Sushi, nidogen and EGF like domains 1 (SNED1), Equus caballus

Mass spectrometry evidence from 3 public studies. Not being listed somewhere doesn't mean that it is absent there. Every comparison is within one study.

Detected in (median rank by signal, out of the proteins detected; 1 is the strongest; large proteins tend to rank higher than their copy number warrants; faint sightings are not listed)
synovial fluid | #190 of 670 (1 study)
superficial digital flexor tendon | #1900 of 4600 (1 study)
articular cartilage | #1700 of 3000 (1 study)
common digital extensor tendon | #1900 of 3800 (1 study)
deep digital flexor tendon | #2300 of 3900 (1 study)